## LOC542072 – Glucose-1-phosphate adenylyltransferase in Zea mays

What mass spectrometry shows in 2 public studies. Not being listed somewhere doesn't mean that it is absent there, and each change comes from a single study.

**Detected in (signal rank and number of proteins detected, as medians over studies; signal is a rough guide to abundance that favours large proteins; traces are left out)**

  leaf; no. 980 of 1500 (1 study)

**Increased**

  leaves of drought-sensitive popcorn inbred line L61 (Zea mays var. everta) | water stress vs well-watered | quantified only in sensitive stressed (n=3)
  leaves of drought-tolerant popcorn inbred line L71 (Zea mays var. everta) | water stress vs well-watered | quantified only in tolerant stressed (n=3)
  leaves of popcorn maize seedlings of the osmotic-tolerant inbred line 1824-2 | PEG osmotic stress vs control in tolerant line | 3.2× (n=3)
  leaves of popcorn maize seedlings of the osmotic-sensitive inbred line 1877-3 | PEG osmotic stress vs control in sensitive line | 4.6× (n=3)